## Caenorhabditis elegans CELE_Y10G11A.1, 5'-nucleotidase [Q95ZJ9]

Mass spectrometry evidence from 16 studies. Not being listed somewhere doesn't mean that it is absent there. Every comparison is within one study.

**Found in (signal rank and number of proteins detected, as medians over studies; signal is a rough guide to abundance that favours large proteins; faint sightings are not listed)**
- whole animal | no. 2000 of 4700 (4 studies, 1600 to 2500)
- whole organism | no. 2000 of 4100 (4 studies, 1200 to 2300)
- young adult | no. 2400 of 5200 (2 studies, 1900 to 3000)
- whole body | no. 2600 of 5100 (3 studies, 1300 to 2700)

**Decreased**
- insoluble protein aggregates from Caenorhabditis elegans; day 6 vs day 0, wild type: 1.7-fold (n=3)
- soluble fraction of lysate from non-synchronized hsp-17 deletion Caenorhabditis elegans heated at 37 °C; added Sip1 vs no added chaperone: 1.5-fold (n=4)
- whole 4-day-old adult Caenorhabditis elegans EG1285 unc-47p::GFP GABAergic reporter worms; 200 µg/mL silica nanoparticles vs water mock control: 1.9-fold (n=6)